# MMP1406 – Protein translation factor SUI1 homolog, Methanococcus maripaludis

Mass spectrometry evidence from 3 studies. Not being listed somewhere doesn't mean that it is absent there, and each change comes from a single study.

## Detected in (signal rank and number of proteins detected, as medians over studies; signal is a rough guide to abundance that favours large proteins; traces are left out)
cultured cells	no. 210 of 730 (3 studies, 100 to 270)
cultured cells (Methanococcus maripaludis with Desulfovibrio vulgaris)	no. 710 of 3000 (1 study)

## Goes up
syntrophic coculture of Methanococcus maripaludis and Desulfovibrio vulgaris | HR2 coculture sample 300 vs ancestral coculture | 1.9x (n=5)